**Activator of 90 kDa heat shock protein ATPase (LOC100285670), Zea mays**

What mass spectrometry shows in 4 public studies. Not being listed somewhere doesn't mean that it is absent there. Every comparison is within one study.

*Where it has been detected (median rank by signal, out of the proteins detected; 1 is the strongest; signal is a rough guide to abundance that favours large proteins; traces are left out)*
• root	no. 680 of 1000 (3 studies, 620 to 700)
• leaf	no. 860 of 1600 (2 studies, 660 to 1000)

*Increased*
• leaves of drought-sensitive popcorn inbred line L61 (Zea mays var. everta); water stress vs well-watered: 1.6× (n=3)